**Small subunit ribosomal protein S17 (RHTO_00125), Rhodotorula toruloides [M7WYK1]**

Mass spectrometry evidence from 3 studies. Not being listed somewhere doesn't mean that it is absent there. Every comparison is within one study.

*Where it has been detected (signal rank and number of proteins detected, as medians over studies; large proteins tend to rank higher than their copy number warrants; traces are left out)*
cultured cells — no. 680 of 2800 (3 studies, 330 to 1100)

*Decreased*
Rhodotorula toruloides cells grown on xylose in batch bioreactors | 120 h stationary phase vs 48 h exponential phase | 1.8x (n=3)
Rhodotorula toruloides cells grown on xylose in batch bioreactors | 168 h late stationary phase vs 48 h exponential phase | 1.7x (n=3)